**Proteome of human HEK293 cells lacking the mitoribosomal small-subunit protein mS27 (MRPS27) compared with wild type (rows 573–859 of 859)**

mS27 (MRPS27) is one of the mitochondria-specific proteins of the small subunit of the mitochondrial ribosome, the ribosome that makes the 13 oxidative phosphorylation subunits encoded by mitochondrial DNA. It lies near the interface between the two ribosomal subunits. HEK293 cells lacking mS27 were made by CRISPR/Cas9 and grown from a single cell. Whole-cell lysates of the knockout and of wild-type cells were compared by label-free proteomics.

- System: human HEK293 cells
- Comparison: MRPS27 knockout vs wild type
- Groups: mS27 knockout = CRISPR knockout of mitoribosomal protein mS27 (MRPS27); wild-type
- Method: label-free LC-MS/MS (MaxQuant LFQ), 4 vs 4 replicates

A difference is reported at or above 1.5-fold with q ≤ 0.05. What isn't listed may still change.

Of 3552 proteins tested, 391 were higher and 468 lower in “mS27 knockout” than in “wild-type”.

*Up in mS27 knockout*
Actin-related protein 2/3 complex subunit 1B (ARPC1B): 1.7x, q=0.0007; Enoyl-CoA delta isomerase 1, mitochondrial (ECI1): 1.7x, q=0.0008; Succinyl-CoA:3-ketoacid coenzyme A transferase 1, mitochondrial (OXCT1): 1.7x, q=0.0004; Succinate-semialdehyde dehydrogenase, mitochondrial (ALDH5A1): 1.7x, q=0.002; Branched-chain-amino-acid aminotransferase, cytosolic (BCAT1): 1.7x, q=0.0007; Sorting nexin-12 (SNX12): 1.7x, q=0.01; KH domain-containing RNA-binding protein QKI (QKI): 1.7x, q=0.001; Ras suppressor protein 1 (RSU1): 1.7x, q=0.005; Prolyl 3-hydroxylase 3 (P3H3): 1.7x, q=0.05; Interferon-related developmental regulator 1 (IFRD1): 1.7x, q=0.03; ATP-binding cassette sub-family C member 4 (ABCC4): 1.7x, q=0.03; Pyrroline-5-carboxylate reductase 1, mitochondrial (PYCR1): 1.7x, q=0.01; Beta-2-microglobulin (B2M): 1.7x, q=0.03; Acid ceramidase (ASAH1): 1.7x, q=0.01; RAB11-binding protein RELCH (RELCH): 1.7x, q=0.005; Structural maintenance of chromosomes protein 6 (SMC6): 1.7x, q=0.002; RNA-binding protein 12B (RBM12B): 1.7x, q=0.002; THO complex subunit 7 (THOC7): 1.7x, q=0.007; FLYWCH family member 2 (FLYWCH2): 1.7x, q=0.004; Serpin B6 (SERPINB6): 1.7x, q=0.003; CD276 antigen (CD276): 1.7x, q=0.005.
Methylmalonate-semialdehyde/malonate-semialdehyde dehydrogenase [acylating], mitochondrial (ALDH6A1): 1.7x, q=0.0007; Inactive C-alpha-formylglycine-generating enzyme 2 (SUMF2): 1.7x, q=0.01; Protein cholesin (CHLSN): 1.7x, q=0.0008; Ribosomal protein S6 kinase alpha-3 (RPS6KA3): 1.7x, q=0.002; Peroxisomal membrane protein PMP34 (SLC25A17): 1.7x, q=0.02; Extended synaptotagmin-2 (ESYT2): 1.7x, q=0.003; Syntaxin-4 (STX4): 1.7x, q=0.003; Cytoplasmic FMR1-interacting protein 2 (CYFIP2): 1.7x, q=0.0009; tRNA (adenine(58)-N(1))-methyltransferase catalytic subunit TRMT61A (TRMT61A): 1.7x, q=0.005; RNA-binding protein Raly (RALY): 1.7x, q=0.05; Histone H3.2 (H3C15): 1.7x, q=0.03; Transaldolase (TALDO1): 1.7x, q=0.003; Aldehyde dehydrogenase family 16 member A1 (ALDH16A1): 1.7x, q=0.02; ATP-dependent 6-phosphofructokinase, liver type (PFKL): 1.7x, q=0.003; Multifunctional procollagen lysine hydroxylase and glycosyltransferase LH3 (PLOD3): 1.7x, q=0.005; Ras-related protein Rap-2b (RAP2B): 1.7x, q=0.02; Enoyl-CoA delta isomerase 2 (ECI2): 1.7x, q=0.006; Transcription factor A, mitochondrial (TFAM): 1.6x, q=0.002; Peroxisomal bifunctional enzyme (EHHADH): 1.6x, q=0.03; PC4 and SFRS1-interacting protein (PSIP1): 1.6x, q=0.001; Glutathione S-transferase kappa 1 (GSTK1): 1.6x, q=0.0006.
Sigma non-opioid intracellular receptor 1 (SIGMAR1): 1.6x, q=0.002; Gamma-adducin (ADD3): 1.6x, q=0.02; Lipase maturation factor 2 (LMF2): 1.6x, q=0.01; Patatin-like phospholipase domain-containing protein 6 (PNPLA6): 1.6x, q=0.02; Chromodomain-helicase-DNA-binding protein 1-like (CHD1L): 1.6x, q=0.03; Inactive hydroxysteroid dehydrogenase-like protein 1 (HSDL1): 1.6x, q=0.003; Alanine aminotransferase 2 (GPT2): 1.6x, q=0.001; Serine/threonine-protein phosphatase CPPED1 (CPPED1): 1.6x, q=0.003; Mitochondrial import inner membrane translocase subunit Tim13 (TIMM13): 1.6x, q=0.005; Double-strand-break repair protein rad21 homolog (RAD21): 1.6x, q=0.002; Catalase (CAT): 1.6x, q=0.008; Glycogen [starch] synthase, muscle (GYS1): 1.6x, q=0.004; Protein ERGIC-53 (LMAN1): 1.6x, q=0.002; Stromal cell-derived factor 2 (SDF2): 1.6x, q=0.001; CCA tRNA nucleotidyltransferase 1, mitochondrial (TRNT1): 1.6x, q=0.005; Zinc finger protein-like 1 (ZFPL1): 1.6x, q=0.05; ATP-dependent 6-phosphofructokinase, platelet type (PFKP): 1.6x, q=0.008; Rab-like protein 6 (RABL6): 1.6x, q=0.008; Proteasome activator complex subunit 2 (PSME2): 1.6x, q=0.002; 5'-3' exonuclease PLD3 (PLD3): 1.6x, q=0.004; NF-kappa-B-activating protein (NKAP): 1.6x, q=0.003.
Endoribonuclease LACTB2 (LACTB2): 1.6x, q=0.04; Disks large homolog 1 (DLG1): 1.6x, q=0.03; Trifunctional enzyme subunit beta, mitochondrial (HADHB): 1.6x, q=0.003; E3 ubiquitin-protein ligase HUWE1 (HUWE1): 1.6x, q=0.005; Glutaminase kidney isoform, mitochondrial (GLS): 1.6x, q=0.002; SAFB-like transcription modulator (SLTM): 1.6x, q=0.001; Sterol-4-alpha-carboxylate 3-dehydrogenase, decarboxylating (NSDHL): 1.6x, q=0.001; Palmitoyl-protein thioesterase ABHD10, mitochondrial (ABHD10): 1.6x, q=0.002; Exportin-T (XPOT): 1.6x, q=0.003; Iron-sulfur clusters transporter ABCB7, mitochondrial (ABCB7): 1.6x, q=0.002; Set1/Ash2 histone methyltransferase complex subunit ASH2 (ASH2L): 1.6x, q=0.03; Mitochondrial genome maintenance exonuclease 1 (MGME1): 1.6x, q=0.006; NBAS subunit of NRZ tethering complex (NBAS): 1.6x, q=0.02; Ras-related protein Rab-9A (RAB9A): 1.6x, q=0.002; Leucine-rich repeat-containing protein 1 (LRRC1): 1.6x, q=0.01; 28S rRNA (cytosine-C(5))-methyltransferase (NSUN5/NSUN5P2): 1.6x, q=0.0007; 6-phosphogluconolactonase (PGLS): 1.6x, q=0.04; Protein canopy homolog 2 (CNPY2): 1.6x, q=0.01; Leucyl-cystinyl aminopeptidase (LNPEP): 1.6x, q=0.009; Chitinase domain-containing protein 1 (CHID1): 1.6x, q=0.002; Golgi apparatus protein 1 (GLG1): 1.6x, q=0.002.
Calpain-1 catalytic subunit (CAPN1): 1.6x, q=0.002; High mobility group protein HMGI-C (HMGA2): 1.6x, q=0.002; Segment polarity protein dishevelled homolog DVL-2 (DVL2): 1.6x, q=0.005; Transmembrane emp24 domain-containing protein 7 (TMED7): 1.6x, q=0.02; Ribonuclease T2 (RNASET2): 1.6x, q=0.05; Deoxynucleoside triphosphate triphosphohydrolase SAMHD1 (SAMHD1): 1.6x, q=0.002; Mitochondrial potassium channel (CCDC51): 1.6x, q=0.02; Calcium/calmodulin-dependent protein kinase type II subunit delta (CAMK2D): 1.6x, q=0.01; CD81 antigen (CD81): 1.6x, q=0.01; Enoyl-CoA hydratase, mitochondrial (ECHS1): 1.6x, q=0.01; Centrin-2 (CETN2): 1.6x, q=0.007; Synaptic vesicle membrane protein VAT-1 homolog (VAT1): 1.6x, q=0.03; 1-phosphatidylinositol 4,5-bisphosphate phosphodiesterase beta-3 (PLCB3): 1.6x, q=0.009; Ras-related protein Ral-A (RALA): 1.6x, q=0.002; Melanoma-associated antigen D2 (MAGED2): 1.6x, q=0.001; Hydroxysteroid dehydrogenase-like protein 2 (HSDL2): 1.6x, q=0.001; Zinc finger MYM-type protein 3 (ZMYM3): 1.6x, q=0.007; Endoplasmic reticulum transmembrane helix translocase (ATP13A1): 1.6x, q=0.004; Heme oxygenase 1 (HMOX1): 1.6x, q=0.001; E3 UFM1-protein ligase 1 (UFL1): 1.6x, q=0.003; Isochorismatase domain-containing protein 2 (ISOC2): 1.6x, q=0.006.
Reticulon-3 (RTN3): 1.6x, q=0.05; Dolichol-phosphate mannosyltransferase subunit 1 (DPM1): 1.6x, q=0.004; Septin-2 (SEPTIN2): 1.5x, q=0.004; Headcase protein homolog (HECA): 1.5x, q=0.03; Transcription elongation factor A protein 1 (TCEA1): 1.5x, q=0.0008; Transcription initiation factor TFIID subunit 6 (TAF6): 1.5x, q=0.003; Peptidyl-prolyl cis-trans isomerase NIMA-interacting 4 (PIN4): 1.5x, q=0.003; DNA repair protein RAD50 (RAD50): 1.5x, q=0.002; Putative hydrolase DDAH2 (DDAH2): 1.5x, q=0.002; Electron transfer flavoprotein subunit beta (ETFB): 1.5x, q=0.02; Inositol polyphosphate 5-phosphatase OCRL (OCRL): 1.5x, q=0.009; m7GpppX diphosphatase (DCPS): 1.5x, q=0.03; NPC intracellular cholesterol transporter 1 (NPC1): 1.5x, q=0.004; N-acetylglucosamine-6-sulfatase (GNS): 1.5x, q=0.001; Histone H1.4 (H1-4/H1-3): 1.5x, q=0.03; Septin-7 (SEPTIN7): 1.5x, q=0.02; V-type proton ATPase subunit S1 (ATP6AP1): 1.5x, q=0.004; Deoxyribose-phosphate aldolase (DERA): 1.5x, q=0.008; Lysosomal Pro-X carboxypeptidase (PRCP): 1.5x, q=0.02; LIM and SH3 domain protein 1 (LASP1): 1.5x, q=0.004; SH3 and PX domain-containing protein 2B (SH3PXD2B): 1.5x, q=0.02.
Thioredoxin reductase 2, mitochondrial (TXNRD2): 1.5x, q=0.007; ATPase WRNIP1 (WRNIP1): 1.5x, q=0.009; THO complex subunit 1 (THOC1): 1.5x, q=0.006; Torsin-1A (TOR1A): 1.5x, q=0.009; ATP-dependent RNA helicase DDX39A (DDX39A): 1.5x, q=0.02; SWI/SNF complex subunit SMARCC2 (SMARCC2): 1.5x, q=0.001; Torsin-1A-interacting protein 1 (TOR1AIP1): 1.5x, q=0.04; Probable ATP-dependent RNA helicase DDX41 (DDX41): 1.5x, q=0.004; Receptor-type tyrosine-protein phosphatase F (PTPRF): 1.5x, q=0.002; Aldehyde dehydrogenase, mitochondrial (ALDH2): 1.5x, q=0.02; N-acetylneuraminate-9-phosphate synthase (NANS): 1.5x, q=0.002; Alpha-N-acetylgalactosaminidase (NAGA): 1.5x, q=0.03; Guanine nucleotide-binding protein G(I)/G(S)/G(O) subunit gamma-12 (GNG12): 1.5x, q=0.008.

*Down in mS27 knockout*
Insulin receptor substrate 2 (IRS2): 1.7x, q=0.008; Histone-binding protein RBBP4 (RBBP4): 1.7x, q=0.005; Eukaryotic translation initiation factor 3 subunit M (EIF3M): 1.7x, q=0.001; tRNA (guanine(26)-N(2))-dimethyltransferase (TRMT1): 1.7x, q=0.0005; Metal cation symporter ZIP14 (SLC39A14): 1.7x, q=0.03; Acireductone dioxygenase (ADI1): 1.7x, q=0.003; RNA-binding protein NOB1 (NOB1): 1.7x, q=0.004; COP9 signalosome complex subunit 8 (COPS8): 1.7x, q=0.001; Ribosome biogenesis protein SLX9 homolog (SLX9): 1.7x, q=0.002; ATP-dependent RNA helicase DDX24 (DDX24): 1.7x, q=0.0006; Eukaryotic translation initiation factor 5A-1 (EIF5A/EIF5A2/EIF5AL1): 1.7x, q=0.002; Vacuolar protein sorting-associated protein 4A (VPS4A): 1.7x, q=0.002; Developmentally-regulated GTP-binding protein 2 (DRG2): 1.7x, q=0.002; Large ribosomal subunit protein uL13m (MRPL13): 1.7x, q=0.0006; Dihydrolipoyllysine-residue acetyltransferase component of pyruvate dehydrogenase complex, mitochondrial (DLAT): 1.7x, q=0.03; Mitochondrial import inner membrane translocase subunit Tim23 (TIMM23/TIMM23B): 1.7x, q=0.005; Ubiquitin-conjugating enzyme E2 variant 2 (UBE2V2): 1.7x, q=0.004; Probable ATP-dependent RNA helicase DHX40 (DHX40): 1.7x, q=0.02; Dual specificity mitogen-activated protein kinase kinase 2 (MAP2K2): 1.7x, q=0.005; RNA polymerase II-associated protein 3 (RPAP3): 1.7x, q=0.0008.
Structural maintenance of chromosomes protein 2 (SMC2): 1.7x, q=0.01; Protein DDI1 homolog 2 (DDI2): 1.7x, q=0.03; Elongation factor 1-alpha 1 (EEF1A1/EEF1A1P5): 1.7x, q=0.02; BCL-6 corepressor (BCOR): 1.7x, q=0.002; Coiled-coil domain-containing protein 97 (CCDC97): 1.7x, q=0.02; S-phase kinase-associated protein 1 (SKP1): 1.7x, q=0.003; Protein transport protein Sec24A (SEC24A): 1.7x, q=0.02; Thioredoxin domain-containing protein 12 (TXNDC12): 1.7x, q=0.002; Protein bicaudal D homolog 2 (BICD2): 1.7x, q=0.002; Rap1 GTPase-GDP dissociation stimulator 1 (RAP1GDS1): 1.7x, q=0.008; Tubulin gamma-1 chain (TUBG1/TUBG2): 1.7x, q=0.02; Developmentally-regulated GTP-binding protein 1 (DRG1): 1.7x, q=0.009; Probable RNA-binding protein 19 (RBM19): 1.7x, q=0.007; Protein FAM98A (FAM98A): 1.7x, q=0.04; Bifunctional phosphoribosylaminoimidazole carboxylase/phosphoribosylaminoimidazole succinocarboxamide synthetase (PAICS): 1.7x, q=0.0007; Bifunctional purine biosynthesis protein ATIC (ATIC): 1.7x, q=0.002; Condensin complex subunit 3 (NCAPG): 1.7x, q=0.01; Eukaryotic translation initiation factor 3 subunit C (EIF3C/EIF3CL): 1.7x, q=0.0007; Prefoldin subunit 5 (PFDN5): 1.7x, q=0.008; Trifunctional purine biosynthetic protein adenosine-3 (GART): 1.7x, q=0.002.
Tudor-interacting repair regulator protein (NUDT16L1): 1.7x, q=0.008; Cytosol aminopeptidase (LAP3): 1.7x, q=0.005; Kinetochore protein Spc24 (SPC24): 1.7x, q=0.003; Dual specificity protein phosphatase 12 (DUSP12): 1.7x, q=0.01; Nucleoredoxin (NXN): 1.7x, q=0.001; Rho GDP-dissociation inhibitor 1 (ARHGDIA): 1.7x, q=0.02; Ubiquitin-conjugating enzyme E2 Q1 (UBE2Q1): 1.7x, q=0.005; Eukaryotic translation initiation factor 3 subunit E (EIF3E): 1.6x, q=0.03; Hsp90 co-chaperone Cdc37 (CDC37): 1.6x, q=0.002; T-complex protein 1 subunit gamma (CCT3): 1.6x, q=0.01; Chromodomain-helicase-DNA-binding protein 8 (CHD8): 1.6x, q=0.008; Peptidyl-prolyl cis-trans isomerase FKBP4 (FKBP4): 1.6x, q=0.02; Eukaryotic translation initiation factor 3 subunit K (EIF3K): 1.6x, q=0.002; MOB kinase activator 1A (MOB1A): 1.6x, q=0.002; FMR1-interacting protein NUFIP2 (NUFIP2): 1.6x, q=0.003; Cytochrome c oxidase subunit 4 isoform 1, mitochondrial (COX4I1): 1.6x, q=0.01; Mitofusin-1 (MFN1): 1.6x, q=0.008; Phosphoinositide 3-kinase regulatory subunit 4 (PIK3R4): 1.6x, q=0.008; Small COPII coat GTPase SAR1A (SAR1A): 1.6x, q=0.007; Small ribosomal subunit protein eS12 (RPS12): 1.6x, q=0.008.
Spartin (SPART): 1.6x, q=0.002; Ubiquitin carboxyl-terminal hydrolase 22 (USP22): 1.6x, q=0.04; T-complex protein 1 subunit delta (CCT4): 1.6x, q=0.005; L-lactate dehydrogenase B chain (LDHB): 1.6x, q=0.004; Eukaryotic translation initiation factor 4E (EIF4E): 1.6x, q=0.003; PDZ and LIM domain protein 5 (PDLIM5): 1.6x, q=0.002; Kinetochore protein Spc25 (SPC25): 1.6x, q=0.009; Protein Hook homolog 1 (HOOK1): 1.6x, q=0.001; Tubulin-specific chaperone D (TBCD): 1.6x, q=0.0007; Glycogen synthase kinase-3 alpha (GSK3A): 1.6x, q=0.002; Multifunctional methyltransferase subunit TRM112-like protein (TRMT112): 1.6x, q=0.02; Sphingolipid delta(4)-desaturase DES1 (DEGS1): 1.6x, q=0.02; Serine/threonine-protein kinase N2 (PKN2): 1.6x, q=0.006; Ubiquitin-associated protein 2 (UBAP2): 1.6x, q=0.002; Probable cytosolic iron-sulfur protein assembly protein CIAO1 (CIAO1): 1.6x, q=0.001; TIP41-like protein (TIPRL): 1.6x, q=0.002; Programmed cell death protein 2-like (PDCD2L): 1.6x, q=0.004; Microtubule-associated protein RP/EB family member 2 (MAPRE2): 1.6x, q=0.008; Mediator of RNA polymerase II transcription subunit 29 (MED29): 1.6x, q=0.02; Pseudouridylate synthase 1 homolog (PUS1): 1.6x, q=0.002.
N-terminal Xaa-Pro-Lys N-methyltransferase 1 (NTMT1): 1.6x, q=0.001; L-lactate dehydrogenase A chain (LDHA): 1.6x, q=0.03; Tubulin beta-2A chain (TUBB2A): 1.6x, q=0.01; Elongator complex protein 2 (ELP2): 1.6x, q=0.007; 6-phosphogluconate dehydrogenase, decarboxylating (PGD): 1.6x, q=0.03; WD repeat-containing protein 74 (WDR74): 1.6x, q=0.02; COP9 signalosome complex subunit 1 (GPS1): 1.6x, q=0.03; Eukaryotic translation initiation factor 4B (EIF4B): 1.6x, q=0.007; Ran-specific GTPase-activating protein (RANBP1): 1.6x, q=0.02; Ribosomal oxygenase 2 (RIOX2): 1.6x, q=0.02; Dual specificity mitogen-activated protein kinase kinase 1 (MAP2K1): 1.6x, q=0.04; Stress-induced-phosphoprotein 1 (STIP1): 1.6x, q=0.03; Ubiquitin carboxyl-terminal hydrolase 15 (USP15): 1.6x, q=0.004; Pyruvate kinase PKM (PKM): 1.6x, q=0.001; Helicase-like transcription factor (HLTF): 1.6x, q=0.02; Pyridoxal-dependent decarboxylase domain-containing protein 1 (PDXDC1): 1.6x, q=0.007; Large ribosomal subunit protein uL3m (MRPL3): 1.6x, q=0.03; Golgi SNAP receptor complex member 1 (GOSR1): 1.6x, q=0.04; Vigilin (HDLBP): 1.6x, q=0.001; Putative heat shock protein HSP 90-beta 2 (HSP90AB2P): 1.6x, q=0.004.
Ragulator complex protein LAMTOR5 (LAMTOR5): 1.6x, q=0.001; Endoribonuclease Dicer (DICER1): 1.6x, q=0.02; Heat shock protein HSP 90-beta (HSP90AB1): 1.6x, q=0.002; Na(+)/H(+) exchange regulatory cofactor NHE-RF1 (NHERF1): 1.6x, q=0.002; Large ribosomal subunit protein mL64 (GADD45GIP1): 1.6x, q=0.02; Histone acetyltransferase type B catalytic subunit (HAT1): 1.6x, q=0.003; Polyribonucleotide nucleotidyltransferase 1, mitochondrial (PNPT1): 1.6x, q=0.002; Adenosylhomocysteinase (AHCY): 1.6x, q=0.01; Large ribosomal subunit protein mL45 (MRPL45): 1.6x, q=0.001; ATP-dependent RNA helicase DHX29 (DHX29): 1.5x, q=0.002; Lon protease homolog 2, peroxisomal (LONP2): 1.5x, q=0.04; Stearoyl-CoA desaturase 5 (SCD5): 1.5x, q=0.05; TBC1 domain family member 15 (TBC1D15): 1.5x, q=0.002; Ras GTPase-activating protein-binding protein 1 (G3BP1): 1.5x, q=0.02; Importin subunit beta-1 (KPNB1): 1.5x, q=0.002; Aurora kinase B (AURKB): 1.5x, q=0.03; DNA polymerase epsilon subunit 3 (POLE3): 1.5x, q=0.005; Probable ATP-dependent RNA helicase DDX20 (DDX20): 1.5x, q=0.002; Casein kinase I isoform alpha (CSNK1A1): 1.5x, q=0.004; Eukaryotic peptide chain release factor GTP-binding subunit ERF3A (GSPT1): 1.5x, q=0.02.
Proteasome inhibitor PI31 subunit (PSMF1): 1.5x, q=0.03; Leucine-rich repeat-containing protein 40 (LRRC40): 1.5x, q=0.008; Bromodomain adjacent to zinc finger domain protein 1A (BAZ1A): 1.5x, q=0.01; Glycylpeptide N-tetradecanoyltransferase 1 (NMT1): 1.5x, q=0.004; RAB7A-interacting MON1-CCZ1 complex subunit 1 (RIMOC1): 1.5x, q=0.05; Cyclin-dependent kinase 1 (CDK1): 1.5x, q=0.02; Regulator of nonsense transcripts 1 (UPF1): 1.5x, q=0.02; Large ribosomal subunit protein uL2m (MRPL2): 1.5x, q=0.001; Pyruvate dehydrogenase protein X component, mitochondrial (PDHX): 1.5x, q=0.005; KIF-binding protein (KIFBP): 1.5x, q=0.002; Serine/threonine-protein phosphatase 5 (PPP5C): 1.5x, q=0.01; Serine/threonine-protein kinase N1 (PKN1): 1.5x, q=0.006; Adipose-secreted signaling protein (ADISSP): 1.5x, q=0.003; Importin-5 (IPO5): 1.5x, q=0.03; Peptidyl-prolyl cis-trans isomerase FKBP1A (FKBP1A): 1.5x, q=0.04; MYG1 exonuclease (MYG1): 1.5x, q=0.002; Queuine tRNA-ribosyltransferase accessory subunit 2 (QTRT2): 1.5x, q=0.03; cAMP-dependent protein kinase type I-alpha regulatory subunit (PRKAR1A): 1.5x, q=0.02; Hsp70-binding protein 1 (HSPBP1): 1.5x, q=0.005; Gem-associated protein 5 (GEMIN5): 1.5x, q=0.006.
Proliferation-associated protein 2G4 (PA2G4): 1.5x, q=0.02; Oxysterol-binding protein-related protein 11 (OSBPL11): 1.5x, q=0.02; Gem-associated protein 2 (GEMIN2): 1.5x, q=0.01; PAT complex subunit CCDC47 (CCDC47): 1.5x, q=0.004; Eukaryotic translation initiation factor 3 subunit A (EIF3A): 1.5x, q=0.006; Large ribosomal subunit protein bL28m (MRPL28): 1.5x, q=0.02; Eukaryotic translation initiation factor 2 subunit 3 (EIF2S3/EIF2S3B): 1.5x, q=0.007; Phosphopentomutase (PGM2): 1.5x, q=0.004.